**MIEF2 (Mitochondrial dynamics protein MID49) in Homo sapiens [Q96C03]**

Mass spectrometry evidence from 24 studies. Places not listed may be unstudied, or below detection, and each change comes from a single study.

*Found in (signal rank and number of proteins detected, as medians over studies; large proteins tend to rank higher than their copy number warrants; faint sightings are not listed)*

- TT cells [#1300 of 8100 (1 study)]
- induced hepatocytes [#2800 of 5900 (1 study)]
- SU.86.86 cells [#3400 of 7900 (1 study)]
- LNCaP AI cells [#3200 of 6700 (1 study)]
- induced pluripotent stem cells [#4100 of 7700 (4 studies, 2100 to 4900)]
- heart left ventricle [#4100 of 6800 (2 studies, 3500 to 4700)]
- myocardium [#3900 of 6000 (1 study)]
- iPSC-derived cardiomyocytes [#5800 of 11000 (1 study)]
- trophectoderm-like cells [#5300 of 8600 (1 study)]
- T-REx-293 cells [#6000 of 8900 (1 study)]

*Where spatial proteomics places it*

- mitochondrion [NCI-H1975 cells]

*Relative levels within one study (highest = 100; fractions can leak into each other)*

- T47D cells 100, HCC1419 cells 99, BT-20 cells 76, HCC38 cells 66, down to CAL-51 cells 52
- TT cells 100, SU.86.86 cells 27
- induced pluripotent stem cells 100

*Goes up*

- differentiated polarized monolayers of human ARPE-19 cells; LPS (24 h) vs untreated: 1.5x (n=3)
- induced hepatocytes differentiated from human iPSCs in culture vs human induced pluripotent stem cells; induced hepatocytes vs iPSCs, both control: 1.6x (n=5)
- human induced pluripotent stem cells 201B7 vs human dermal fibroblasts HDF1388 in culture; iPSC 201B7 vs parental dermal fibroblasts: 5.5x (n=3)
- human Ff-I01 iPSCs differentiated into hepatocyte-like cells in 2D culture; day 7 of differentiation vs day 0 iPSCs: 1.7x (n=3)
- human Ff-I01 iPSCs differentiated into hepatocyte-like cells in 2D culture; day 9 of differentiation vs day 0 iPSCs: 1.8x (n=3)
- human Ff-I01 iPSCs differentiated into hepatocyte-like cells in 2D culture; day 11 of differentiation vs day 0 iPSCs: 2.2x (n=3)
- human Ff-I01 iPSCs differentiated into hepatocyte-like cells in 2D culture; day 13 of differentiation vs day 0 iPSCs: 3x (n=3)
- human Ff-I01 iPSCs differentiated into hepatocyte-like cells in 2D culture; day 17 of differentiation vs day 0 iPSCs: 2.7x (n=2)
- human PaTu-8988T pancreatic cancer cells; 5 uM brequinar (24 h) vs DMSO: 1.8x (n=3)
- human SH-SY5Y neuroblastoma cells; differentiation for 10 days vs undifferentiated, wild type: 5.2x (n=3)

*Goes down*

- embryoid bodies differentiated from human H9 embryonic stem cells vs human H9 embryonic stem cells; embryoid body differentiation vs undifferentiated stem cells: 1.4x (n=3)
- human HMC3 microglial cells; Torin2 (24 h) vs DMSO: 1.5x (n=3)
- proliferative early-passage human IMR90 lung fibroblasts; serum starvation (0.01% FBS, 1 day) vs complete medium: 1.5x (n=3)
- human iPSC-derived endothelial cells vs human induced pluripotent stem cells; iPSC-derived endothelial cells (day 21) vs undifferentiated iPSCs: quantified only in iPSC (n=3)
- human induced pluripotent stem cells differentiated into keratinocytes in culture; day 17 of differentiation vs day 0: quantified only in Day 0 (n=5)
- human MIA PaCa-2 pancreatic cancer cells; JPH203 vs untreated: 1.9x (n=3)

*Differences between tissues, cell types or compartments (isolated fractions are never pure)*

- Homo sapiens; HUVECs vs iPSCs: quantified only in iPSC (n=3)

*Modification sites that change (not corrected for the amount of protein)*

- K64 ubiquitylation (GlyGly on lysine) (Q96C03): left atrial appendage tissue of patients undergoing cardiac valve surgery; atrial fibrillation vs sinus rhythm: 1.6x lower (n=3)